Rattus norvegicus Tubgcp4 (Gamma-tubulin complex component)

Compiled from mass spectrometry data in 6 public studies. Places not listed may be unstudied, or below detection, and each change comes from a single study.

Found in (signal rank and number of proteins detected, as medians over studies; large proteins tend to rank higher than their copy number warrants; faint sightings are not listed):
  INS-1E cells; rank 2700 of 10000 (1 study)
  neurointermediate lobe of pituitary; rank 4200 of 7400 (2 studies, 3900 to 4500)
  frontal cortex; rank 4100 of 6700 (1 study)
  heart primordium; rank 4300 of 7200 (1 study)
  cultured neuronal cells; rank 4300 of 6300 (1 study)
  primitive heart tube; rank 4600 of 7100 (1 study)

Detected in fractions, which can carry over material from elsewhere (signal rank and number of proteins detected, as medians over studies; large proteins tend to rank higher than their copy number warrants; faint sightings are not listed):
  INS-1E cells, nucleus; rank 2000 of 9300 (1 study)
  INS-1E cells, cytoplasm; rank 2000 of 6800 (1 study)
  INS-1E cells, membranes; rank 2600 of 9300 (1 study)

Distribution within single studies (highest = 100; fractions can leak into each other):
  fractions of INS-1E cells: nucleus 100, cytoplasm 75, whole 56, membranes 49

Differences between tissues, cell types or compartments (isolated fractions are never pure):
  Rattus norvegicus INS-1E cells | nucleus vs total lysate | 1.6x higher (n=3)